== Drosophila melanogaster Sfp24C1 – Seminal fluid protein 24C1 ==

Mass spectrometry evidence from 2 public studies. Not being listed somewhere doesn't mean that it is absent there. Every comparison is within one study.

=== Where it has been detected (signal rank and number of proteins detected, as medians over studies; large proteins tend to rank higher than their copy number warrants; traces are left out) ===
  female reproductive tract | no. 410 of 1700 (1 study)
  male accessory gland | no. 760 of 1500 (1 study)

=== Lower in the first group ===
  P. entomophila infection (6 h) vs uninfected, in dissected guts of adult male Drosophila melanogaster: quantified only in male uninfected (n=5)